## Sus scrofa CD34 (CD34 molecule)

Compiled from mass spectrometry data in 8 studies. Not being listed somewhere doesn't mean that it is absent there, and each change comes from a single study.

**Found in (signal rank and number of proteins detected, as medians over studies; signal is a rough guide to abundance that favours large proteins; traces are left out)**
- lung | rank 560 of 4600 (1 study)
- lung | rank 710 of 6100 (1 study)
- heart left ventricle | rank 970 of 3500 (1 study)
- longissimus dorsi muscle | rank 1200 of 5100 (1 study)
- fermented sausage (Sus scrofa with Lactococcus lactis) | rank 790 of 1900 (1 study)
- left atrium | rank 2000 of 5200 (1 study)
- airway leukocytes | rank 1400 of 2400 (1 study)
- right atrium | rank 2500 of 5200 (1 study)
- left ventricle | rank 2700 of 5000 (1 study)
- right ventricle | rank 2800 of 5000 (1 study)
- pancreas | rank 3300 of 6900 (1 study)

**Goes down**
- 6 months vs 0 months old, large-body Lijiang pigs [longissimus dorsi muscle of large-body Lijiang pigs]: 1.7-fold (n=3)
- 6 months vs 0 months old, small-body Lijiang pigs [longissimus dorsi muscle of small-body Lijiang pigs]: 1.7-fold (n=3)